TGGT1_260440, Nuclear factor NF3 in Toxoplasma gondii

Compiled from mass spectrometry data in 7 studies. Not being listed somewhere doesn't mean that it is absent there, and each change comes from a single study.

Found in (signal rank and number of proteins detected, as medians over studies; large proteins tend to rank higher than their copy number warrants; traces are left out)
• tachyzoites [#390 of 4400 (3 studies, 250 to 760)]
• cultured cells [#310 of 2600 (1 study)]

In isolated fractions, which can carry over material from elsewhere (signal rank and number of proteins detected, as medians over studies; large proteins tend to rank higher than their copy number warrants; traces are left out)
• tachyzoites, cytoskeleton [#220 of 980 (1 study)]

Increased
• Toxoplasma gondii infection vs uninfected [cultured human cells]: quantified only in infected (n=6)

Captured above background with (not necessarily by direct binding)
• SDHB-HA pull-down vs QCR2-HA pull-down [anti-HA immunoprecipitations from Toxoplasma gondii tachyzoites]: quantified only in SDHB-HA IP (n=4)